== ZNF532 (Zinc finger protein 532), Homo sapiens [Q9HCE3] ==

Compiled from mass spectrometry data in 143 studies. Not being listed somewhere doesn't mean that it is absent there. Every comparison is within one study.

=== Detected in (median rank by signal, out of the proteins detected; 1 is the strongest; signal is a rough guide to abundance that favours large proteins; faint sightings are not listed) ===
• D283 Med cells	rank 660 of 9600 (1 study)
• iPSC-derived neural cells	rank 1100 of 8300 (1 study)
• embryonic stem cells	rank 1400 of 7100 (6 studies, 910 to 3200)
• embryoid bodies	rank 1600 of 7200 (1 study)
• Mast97 cells	rank 2100 of 8700 (1 study)
• MAST109 cells	rank 2200 of 8700 (1 study)
• iPSC-derived neuronal cells	rank 2100 of 7600 (1 study)
• KCNR cells	rank 2400 of 8700 (1 study)
• stem cell-derived cerebral organoids	rank 2000 of 5600 (1 study)
• MD55A3 cells	rank 2300 of 7700 (1 study)
• induced pluripotent stem cells	rank 2300 of 7500 (16 studies, middle half 1800 to 3000)
• RCC4 cells	rank 2200 of 6300 (1 study)
• H9 embryonic stem cells	rank 1900 of 4600 (1 study)
• OCI-Ly1 cells	rank 2600 of 7900 (1 study)
• HPAC cells	rank 2300 of 6100 (1 study)
• lentoid bodies	rank 2800 of 8700 (1 study)
• iPSC-derived cardiomyocyte differentiation culture	rank 2000 of 4400 (1 study)
• iPS cells	rank 2000 of 3800 (4 studies, 1900 to 4900)
• Calu-3 cells (Homo sapiens with Severe acute respiratory syndrome coronavirus 2)	rank 2800 of 7400 (1 study)
• OVCAR-3 cells	rank 2800 of 7300 (1 study)
• pluripotent stem cells	rank 2500 of 5600 (1 study)
• A673 cells	rank 2600 of 5900 (2 studies, 1400 to 3700)
• KYSE-270 cells	rank 3100 of 8300 (1 study)
• induced neurons	rank 3000 of 7600 (3 studies, 1400 to 3800)
• HCCLM3 cells	rank 2600 of 5800 (1 study)
• brainstem organoids	rank 1900 of 3000 (1 study)
• OV231 cells	rank 2900 of 7200 (1 study)
• iPSC-derived cardiac cells	rank 2900 of 6800 (1 study)
• cardiac organoids	rank 2800 of 6600 (1 study)
• iPSC-derived cardiomyocytes	rank 3200 of 8500 (2 studies, 2700 to 3700)
• OV81.2 cells	rank 3000 of 7200 (1 study)
• cerebral organoids	rank 3000 of 6500 (4 studies, 2100 to 3400)
• Merkel cell carcinoma xenograft tumor (Homo sapiens with Mus musculus)	rank 4000 of 11000 (1 study)
• BT-549 cells	rank 3300 of 7500 (1 study)
• iPSC-derived neurons	rank 3500 of 8100 (3 studies, 2500 to 4100)
• cancer cell lines	rank 3400 of 7300 (1 study)
• germinal vesicle oocytes	rank 3200 of 6000 (1 study)
• mesenchymal stem cells	rank 3400 of 6800 (1 study)
• neural stem cells	rank 3800 of 8400 (2 studies, 3700 to 3900)
• iPSC-derived midbrain progenitor cells	rank 3400 of 6700 (1 study)
• THP-1 macrophages	rank 2700 of 4000 (2 studies, 490 to 4800)
• neurons	rank 3200 of 5800 (1 study)
• cortical organoids	rank 3400 of 6100 (1 study)
• neural progenitor cells	rank 3700 of 7300 (3 studies, 3700 to 4000)
• BE(2)-C cells	rank 3800 of 7400 (1 study)
• K029A cells	rank 3500 of 6300 (1 study)
• HT-29 cells	rank 3700 of 6800 (1 study)
• iPSC-derived cardioids	rank 3000 of 4600 (1 study)
• U2OS cells	rank 3900 of 7700 (4 studies, 3300 to 5800)
• double-positive cells	rank 3400 of 5800 (1 study)
• SU.86.86 cells	rank 4000 of 7900 (1 study)
• HFFF-TERT fibroblasts	rank 3800 of 6900 (2 studies, 2900 to 4600)
• TIG-3 cells	rank 3800 of 6700 (1 study)
• foreskin fibroblasts	rank 4000 of 7200 (1 study)
• fibroblasts (Homo sapiens with Human betaherpesvirus 5)	rank 4000 of 6900 (1 study)
• HFFF-TERT fibroblasts (Homo sapiens with Vaccinia virus)	rank 4000 of 6900 (2 studies, 3100 to 4900)
• iPSC-derived retinal pigment epithelium	rank 4200 of 7600 (1 study)
• iPSC-derived dopaminergic neurons	rank 4600 of 8800 (1 study)
• fibroblasts	rank 4000 of 6800 (1 study)
• HFFF-TERT fibroblasts (Homo sapiens with human cytomegalovirus)	rank 4200 of 7300 (1 study)
• A549 cells (Homo sapiens with Influenza A virus)	rank 4700 of 8800 (2 studies, 3200 to 6100)
• urothelial cells	rank 4300 of 7500 (1 study)
• Hs 578T cells	rank 3800 of 5800 (1 study)
• iPSC-derived astrocytes (Homo sapiens with JC polyomavirus)	rank 4400 of 7600 (1 study)
• AsPC-1 cells	rank 4100 of 6700 (1 study)
• medulloblastoma tumor	rank 4600 of 8300 (1 study)
• MEL202 R625G-DEG cells	rank 4500 of 7900 (1 study)
• SH-SY5Y cells	rank 4800 of 8700 (7 studies, 2300 to 6400)
• giant cell tumor of bone cells	rank 4300 of 7000 (1 study)
• urothelial cells (Homo sapiens with BK polyomavirus)	rank 4500 of 7500 (1 study)
• renal proximal tubular epithelial cells	rank 4500 of 7500 (1 study)
• medulloblastoma	rank 4700 of 7700 (2 studies, 4600 to 4700)
• PEO1 cells	rank 4200 of 6300 (1 study)
• COR-L24 cells	rank 4900 of 8500 (1 study)
• osteosarcoma cells	rank 4500 of 7100 (1 study)
• LP-1 cells	rank 5000 of 8100 (1 study)
• bone marrow mesenchymal stem cells	rank 4600 of 7100 (1 study)
• renal proximal tubular epithelial cells (Homo sapiens with BK polyomavirus)	rank 4900 of 7500 (1 study)
• TT cells	rank 5200 of 8100 (1 study)
• A549 cells	rank 5200 of 8100 (4 studies, 4600 to 6300)
• THP-1 macrophages (Homo sapiens with Vaccinia virus)	rank 4900 of 7200 (1 study)
• WM239A cells	rank 4900 of 7100 (1 study)
• Ewing sarcoma cells	rank 5000 of 7300 (1 study)
• HT-1080 cells	rank 5400 of 8500 (2 studies, 5400 to 5500)
• hESC-derived organoids	rank 5000 of 7200 (1 study)
• trophectoderm-like cells	rank 5600 of 8600 (1 study)
• HEK293 cells	rank 5700 of 8200 (1 study)
• A375 cells	rank 6100 of 9000 (1 study)
• SK-MEL-28 cells	rank 7400 of 11000 (1 study)
• MDA-MB-468 cells	rank 7400 of 11000 (1 study)

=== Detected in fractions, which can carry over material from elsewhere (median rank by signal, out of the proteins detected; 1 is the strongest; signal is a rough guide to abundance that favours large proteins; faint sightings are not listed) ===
• RPE1 cells, chromatin	rank 1000 of 4600 (1 study)
• fibroblasts, nucleus (Homo sapiens with Murine respirovirus)	rank 1900 of 6600 (1 study)
• fibroblasts, nucleus	rank 1900 of 6600 (1 study)

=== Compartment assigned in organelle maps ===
• nucleus, including speckles	HCC827 cells, NCI-H322 cells
• nucleus	U2OS cells, iNeurons

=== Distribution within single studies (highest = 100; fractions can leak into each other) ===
• bone cancer cell lines 100, autonomic ganglia cancer cell lines 48, central nervous system cancer cell lines 46, soft tissue cancer cell lines 45, down to large intestine cancer cell lines 22
• HCC1569 cells 100, BT-549 cells 82, HCC70 cells 55, HCC1954 cells 47, down to LCC2 cells 16
• HCC38 cells 100, HCC1143 cells 76, CAL-51 cells 58, SUM149PT cells 56, down to MCF7 cells 23
• induced pluripotent stem cells 100, embryoid bodies 92, foreskin fibroblasts 30
• induced pluripotent stem cells 100, HT-29 cells 21, RKO cells 4
• embryonic stem cells 100, embryoid bodies 77, foreskin fibroblasts 54
• ALL-PO cells 100, TANOUE cells 79, 697 cells 62, MN-60 cells 59, down to Kasumi-2 cells 5
• KYSE-270 cells 100, SU.86.86 cells 55, COR-L24 cells 37, TT cells 25
• induced pluripotent stem cells 100, iPSC-derived endothelial cells 8
• HPAC cells 100, AsPC-1 cells 29, MIA PaCa-2 cells 6, Panc 10.05 cells 5, down to PANC-1 cells 3
• fractions of neural stem cells: nucleus 100, whole 22, cytosol 5

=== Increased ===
• doxycycline-induced EWSR1-FLI1 knockdown vs untreated [human A673 Ewing sarcoma cells with doxycycline-inducible EWSR1-FLI1 shRNA]: 2x (n=3)
• doxycycline-induced EWSR1-FLI1 knockdown vs untreated [human EW-22 Ewing sarcoma cells with doxycycline-inducible EWSR1-FLI1 shRNA]: 1.5x (n=3)
• DMAG-17 (3 days) vs untreated [proliferative early-passage human IMR90 lung fibroblasts]: 1.5x (n=3)
• iPSC 201B7 vs parental dermal fibroblasts [human induced pluripotent stem cells 201B7 vs human dermal fibroblasts HDF1388 in culture]: 21x (n=3)
• day 15 of differentiation vs day 0, wild type [human LUHMES cells differentiated towards neurons in culture]: 2.2x (n=3)
• large cell neuroendocrine carcinoma vs adenocarcinoma [early-stage non-small cell lung cancer tumours]: 2x (n=10)
• doxycycline-induced EWSR1-FLI1 knockdown vs untreated [human MHH-ES-1 Ewing sarcoma cells with doxycycline-inducible EWSR1-FLI1 shRNA]: 1.6x (n=3)
• doxycycline-induced EWSR1-FLI1 knockdown vs untreated [human RD-ES Ewing sarcoma cells with doxycycline-inducible EWSR1-FLI1 shRNA]: 1.8x (n=3)
• differentiated vs undifferentiated, wild type [human SH-SY5Y neuroblastoma cells]: 1.7x (n=3)

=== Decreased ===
• EBV infection (2 days) vs uninfected [primary B cells isolated from human peripheral blood and cultured]: 1.7x (n=3)
• EBV infection (4 days) vs uninfected [primary B cells isolated from human peripheral blood and cultured]: 1.8x (n=3)
• EBV infection (7 days) vs uninfected [primary B cells isolated from human peripheral blood and cultured]: 2.1x (n=3)
• EBV infection (14 days) vs uninfected [primary B cells isolated from human peripheral blood and cultured]: 3.6x (n=3)
• EBV infection (28 days) vs uninfected [primary B cells isolated from human peripheral blood and cultured]: 6.7x (n=3)
• cortical organoids (IDMA medium) vs undifferentiated iPSCs [10-week cortical organoids differentiated from human induced pluripotent stem cells vs human induced pluripotent stem cells (UCLiOO017-A-1 line)]: 5.3x (n=3)
• cortical organoids (BrainPhys medium) vs undifferentiated iPSCs [10-week cortical organoids differentiated from human induced pluripotent stem cells vs human induced pluripotent stem cells (UCLiOO017-A-1 line)]: 18x (n=3)
• embryoid body differentiation vs undifferentiated stem cells [embryoid bodies differentiated from human HS980 embryonic stem cells vs human HS980 embryonic stem cells]: 1.3x (n=3)
• CD44 siRNA knockdown vs control [human Hs578T breast cancer cells]: 1.4x (n=3)
• replicative senescent vs proliferative, both ATP-supplemented [NP-40-insoluble fraction of human IMR90 lung fibroblasts]: 1.7x (n=4)
• induced hepatocytes vs iPSCs, both control [induced hepatocytes differentiated from human iPSCs in culture vs human induced pluripotent stem cells]: quantified only in iPSC control (n=5)
• Ngn2-induced neurons (18 days) vs hiPSCs [human hiPSC-derived Ngn2-induced neurons vs human hiPSCs]: 1.5x (n=2)
• day 1 vs day 0 of neuronal differentiation [H9 human embryonic stem cells differentiating into induced neurons by NGN2 induction]: 3x (n=2)
• day 2 vs day 0 of neuronal differentiation [H9 human embryonic stem cells differentiating into induced neurons by NGN2 induction]: 4.5x (n=2)
• day 4 vs day 0 of neuronal differentiation [H9 human embryonic stem cells differentiating into induced neurons by NGN2 induction]: 2.9x (n=2)
• day 6 vs day 0 of neuronal differentiation [H9 human embryonic stem cells differentiating into induced neurons by NGN2 induction]: 3x (n=2); this study has 3 more such comparisons
• day 7 of neuronal induction vs undifferentiated iPSCs [human iPSC-derived cells carrying doxycycline-inducible NGN2, cultured feeder-free]: 1.6x (n=3)
• day 14 of neuronal induction vs undifferentiated iPSCs [human iPSC-derived cells carrying doxycycline-inducible NGN2, cultured feeder-free]: 1.7x (n=3)
• day 60 vs day 5 of maturation, wild type [human iPSC-derived cardiomyocytes]: 18x (n=3)
• day 60 vs day 5 of maturation, cTnC D65A mutant [human iPSC-derived cardiomyocytes]: 3.1x (n=3)
• iPSC-derived endothelial cells (day 21) vs undifferentiated iPSCs [human iPSC-derived endothelial cells vs human induced pluripotent stem cells]: 11x (n=3)
• day 17 of differentiation vs day 0 [human induced pluripotent stem cells differentiated into keratinocytes in culture]: 4x (n=5)
• day 14 of neuronal differentiation vs undifferentiated iPSCs [human KOLF2.1J iPSCs differentiated into neurons in culture]: 1.7x (n=5)
• day 21 of neuronal differentiation vs undifferentiated iPSCs [human KOLF2.1J iPSCs differentiated into neurons in culture]: 1.9x (n=5)
• day 28 of neuronal differentiation vs undifferentiated iPSCs [human KOLF2.1J iPSCs differentiated into neurons in culture]: 2.2x (n=5)
• day 1 vs day 0 of doxycycline-induced NGN3 differentiation [human NGN3-inducible iPSC-derived neurons (NGN3m line) differentiated in culture]: 1.9x (n=3)
• day 3 vs day 0 of doxycycline-induced NGN3 differentiation [human NGN3-inducible iPSC-derived neurons (NGN3m line) differentiated in culture]: 1.9x (n=3)
• day 9 of differentiation vs day 0 iPSCs [human Ff-I01 iPSCs differentiated into hepatocyte-like cells in 2D culture]: 1.7x (n=3)
• day 11 of differentiation vs day 0 iPSCs [human Ff-I01 iPSCs differentiated into hepatocyte-like cells in 2D culture]: 2.3x (n=3)
• day 13 of differentiation vs day 0 iPSCs [human Ff-I01 iPSCs differentiated into hepatocyte-like cells in 2D culture]: 4.6x (n=3)
• day 17 of differentiation vs day 0 iPSCs [human Ff-I01 iPSCs differentiated into hepatocyte-like cells in 2D culture]: 4.7x (n=2)
• day 21 of differentiation vs day 0 iPSCs [human Ff-I01 iPSCs differentiated into hepatocyte-like cells in 2D culture]: 8.4x (n=3)
• palbociclib (7 days) vs DMSO, in serum-containing medium [human MDA-MB-231 breast cancer cells]: 1.7x (n=2)
• palbociclib (7 days) vs DMSO, serum-free medium for the last 24 h [human MDA-MB-231 breast cancer cells]: 1.6x (n=3)
• day 59 duct-like organoids vs day 13 pancreatic progenitors [pancreatic cells differentiated in vitro from human embryonic stem cell line HUES8]: 1.5x (n=3)
• differentiation for 10 days vs undifferentiated, wild type [human SH-SY5Y neuroblastoma cells]: 2.2x (n=3)
• hypospermatogenesis vs obstructive azoospermia with normal spermatogenesis [formalin-fixed paraffin-embedded testis biopsies from men with azoospermia]: 1.8x (n=9)
• Sertoli cell only syndrome vs obstructive azoospermia with normal spermatogenesis [formalin-fixed paraffin-embedded testis biopsies from men with azoospermia]: 2.9x (n=9)
• temozolomide for 6 days vs untreated [human U251 glioblastoma cells under continuous temozolomide treatment]: 1.6x (n=5)
• Nutlin-3a (24 h) vs DMSO, in RFX7 knock-out cells [human U2OS osteosarcoma cells]: 1.6x (n=10)
• etoposide-resistant WERI-ETOR vs parental WERI-RB1 [human WERI-RB1 retinoblastoma cells]: 2.6x (n=5)

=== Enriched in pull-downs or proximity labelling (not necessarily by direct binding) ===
• BRD9-TurboID vs mCherry-TurboID control [streptavidin pull-downs of biotinylated proteins from human A549 cells expressing BRD9-TurboID vs streptavidin pull-downs of biotinylated proteins from human A549 cells expressing mCherry-TurboID]: quantified only in BRD9 untreated (n=3)
• GFP-ELOF1 pull-down vs GFP alone, untreated [GFP pull-downs from chromatin-enriched fractions of human cells]: quantified only in ELOF1 (n=4)
• GFP-ELOF1 pull-down vs GFP alone, after UV [GFP pull-downs from chromatin-enriched fractions of human cells]: quantified only in ELOF1 UV (n=4)
• mutant GFP-ELOF1 pull-down vs GFP alone, untreated [GFP pull-downs from chromatin-enriched fractions of human cells]: quantified only in ELOF1 mutant (n=4)
• mutant GFP-ELOF1 pull-down vs GFP alone, after UV [GFP pull-downs from chromatin-enriched fractions of human cells]: quantified only in ELOF1 mutant UV (n=4)
• guanidine-extracted ECM-enriched fraction vs tissue lysis buffer soluble fraction [engineered vascular tissues (fibrin-based 3D hydrogels) from primary human aortic smooth muscle cells, deglycosylated]: 5.8x (n=7)
• MBD3-3xFLAG pull-down vs untagged control pull-down [anti-FLAG pull-downs from nuclear extract of human induced pluripotent stem cells]: 45x (n=3)
• anti-GATA4 pull-down from wild-type vs GATA4-knockout cells [anti-GATA4 pull-downs from nuclear extracts of human iPSC-derived cardiac progenitors]: 15x (n=3)
• IRF9-TurboID vs TurboID-GFP, both with IFN-α2 for 120 min [streptavidin pull-downs of biotinylated proteins from human MRC-5/hTERT lung fibroblasts expressing TurboID fusions]: quantified only in IRF9 120 min (n=3)
• XPC-GFP pull-down vs GFP-NLS pull-down, both UV-C irradiated [anti-GFP pull-downs from human U2OS (FRT) XPC-knockout cells expressing GFP-tagged proteins]: quantified only in XPC, UV (n=4)
• anti-SUMO2/3 IP vs control IgG IP, in SENP3 knockout cells [immunoprecipitates from human U2OS cells]: quantified only in KO SUMO2/3 IP (n=3)

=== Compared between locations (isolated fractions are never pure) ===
• fibroblasts vs iPSCs [Homo sapiens]: 3.3x lower (n=3)
• foreskin fibroblasts vs H9 embryonic stem cells [Homo sapiens]: 1.7x lower (n=3)
• foreskin fibroblasts vs HS980 embryonic stem cells [Homo sapiens]: 1.8x lower (n=3)
• HT-29 cells vs iPSCs [Homo sapiens]: 4.8x lower (n=3)
• HUVECs vs iPSCs [Homo sapiens]: quantified only in iPSC (n=3)
• hiPS cells vs HEK293 cells, both carrying inducible KRAB-dCas9 [Homo sapiens]: 31x higher (n=3)
• neurites vs somata, wild-type ZNF804A [Homo sapiens iPSC-derived cortical neurons]: 2.5x lower (n=5)
• nucleus vs whole cell input [human neural stem cells]: 4.1x higher (n=4)
• nucleus vs cytosol [human neural stem cells]: 16x higher (n=4)
• RKO cells vs iPSCs [Homo sapiens]: 24x lower (n=3)

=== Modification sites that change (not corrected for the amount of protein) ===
• S1009 phosphorylation (Q9HCE3): 8 days vs 0 min of differentiation [human pluripotent stem cells differentiating into cerebral organoids]: 1.3x lower (n=4)
• S1297 phosphorylation (Q9HCE3): 30 min anti-IgM stimulation vs unstimulated, both with DMSO solvent [human BL-2 Burkitt lymphoma cells]: 2.3x higher (n=2)
• S1297 phosphorylation (Q9HCE3): vvDD-IL2 vaccinia virus infection vs mock [human PANC-1 pancreatic carcinoma cells]: 1.6x higher (n=4)
• S1298 phosphorylation (Q9HCE3): 30 min anti-IgM stimulation vs unstimulated, both with DMSO solvent [human BL-2 Burkitt lymphoma cells]: 1.9x higher (n=2)
• S294 phosphorylation (Q9HCE3): ETC-159 (56 h) vs vehicle [orthotopic xenograft tumours of human HPAF-II pancreatic cancer cells in NSG mice]: 1.8x lower (n=5)
• S298 phosphorylation (Q9HCE3): monkeypox virus infection (12 h) vs mock [human foreskin fibroblast HFF-1 cells]: quantified only in mock 12 h (n=5)
• S298 phosphorylation (Q9HCE3): USP7 inhibitor (2 h) vs untreated [human retinal pigment epithelial cells]: 1.3x lower (n=3)
• S298 phosphorylation (Q9HCE3): USP7 inhibitor (4 h) vs untreated [human retinal pigment epithelial cells]: 1.8x lower (n=2)
• S298 phosphorylation (Q9HCE3): okadaic acid vs untreated [human retinal pigment epithelial cells]: 1.4x lower (n=3)
• S298 phosphorylation (Q9HCE3): 8 days vs 0 min of differentiation [human pluripotent stem cells differentiating into cerebral organoids]: 1.7x lower (n=4)
• S298 phosphorylation (Q9HCE3): MRTX1257 (72 h) vs DMSO [human SW837 colorectal cancer cells]: 1.3x higher (n=4)
• S307 phosphorylation (Q9HCE3): 30 min anti-IgM stimulation vs unstimulated, both with DMSO solvent [human BL-2 Burkitt lymphoma cells]: 1.5x lower (n=2)
• S307 phosphorylation (Q9HCE3): DYRK1B-SFB overexpression (doxycycline, 36 h) vs DYRK1B control line [human RPE1 epithelial cells]: 2.2x lower (n=2)
• S307 phosphorylation (Q9HCE3): DYRK1A(WT)-SFB overexpression vs parental [human RPE-1 retinal pigment epithelial cells]: 1.9x lower (n=4)
• S314 phosphorylation (Q9HCE3): okadaic acid vs untreated [human retinal pigment epithelial cells]: 1.4x lower (n=3)
• S314 phosphorylation (Q9HCE3): differentiated adipocytes (solvent) vs preadipocytes [differentiated human SGBS adipocytes at day 12 vs human SGBS preadipocytes]: 2.2x lower (n=4)
• S370 phosphorylation (Q9HCE3): 8 days vs 0 min of differentiation [human pluripotent stem cells differentiating into cerebral organoids]: 2.2x lower (n=4)
• S418 phosphorylation (Q9HCE3): 10% serum (10 min) vs untreated [human cardiac myocytes (HCM) in culture]: 3.2x lower (n=4)
• S418 phosphorylation (Q9HCE3): 10% serum (10 min) vs untreated [human ML-1 cells]: 3.2x lower (n=4)
• S456 phosphorylation (Q9HCE3): 4 days vs 0 min of differentiation [human pluripotent stem cells differentiating into cerebral organoids]: 1.6x lower (n=4)
• S456 phosphorylation (Q9HCE3): 8 days vs 0 min of differentiation [human pluripotent stem cells differentiating into cerebral organoids]: 1.6x lower (n=4)
• S602 phosphorylation (Q9HCE3): 10% serum (10 min) vs untreated [human cardiac myocytes (HCM) in culture]: 1.8x lower (n=4)